Title: SNRPD2 – Small nuclear ribonucleoprotein Sm D2 in Equus caballus

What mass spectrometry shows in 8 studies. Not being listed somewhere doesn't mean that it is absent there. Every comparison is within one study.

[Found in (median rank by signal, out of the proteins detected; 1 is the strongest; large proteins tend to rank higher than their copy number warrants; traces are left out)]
- endometrium; #380 of 2000 (1 study)
- articular cartilage; #510 of 3000 (1 study)
- superficial digital flexor tendon; #1000 of 4600 (1 study)
- yolk sac fluid; #400 of 660 (1 study)
- common digital extensor tendon; #1000 of 3800 (1 study)
- deep digital flexor tendon; #1100 of 3900 (1 study)
- myofibroblasts; #1100 of 3200 (1 study)
- dental pulp; #570 of 880 (1 study)
- right atrium; #1600 of 4800 (1 study)
- left ventricle; #1800 of 4500 (1 study)
- right ventricle; #2000 of 4600 (1 study)
- left atrium; #2100 of 3800 (2 studies, 2000 to 2100)